Title: Bacteroides thetaiotaomicron Multifunctional fusion protein (secD) [Q8A3W9]

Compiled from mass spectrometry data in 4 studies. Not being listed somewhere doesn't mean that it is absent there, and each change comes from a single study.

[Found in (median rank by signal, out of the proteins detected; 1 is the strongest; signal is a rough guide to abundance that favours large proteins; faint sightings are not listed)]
cultured cells (Bacteroides thetaiotaomicron with Agathobacter rectalis)	no. 200 of 2000 (1 study)
cultured cells	no. 210 of 2000 (3 studies, 180 to 260)

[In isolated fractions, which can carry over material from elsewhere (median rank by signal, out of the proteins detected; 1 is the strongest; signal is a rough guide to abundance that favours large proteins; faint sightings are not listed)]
cultured cells, membranes	no. 25 of 3200 (1 study)

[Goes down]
Bacteroides thetaiotaomicron VPI-5482 cultures in minimal medium; egg-white protein vs glucose as sole carbon source: 2× (n=3)
Bacteroides thetaiotaomicron VPI-5482 cultures in minimal medium; egg-white protein vs yeast protein as sole carbon source: 1.8× (n=4)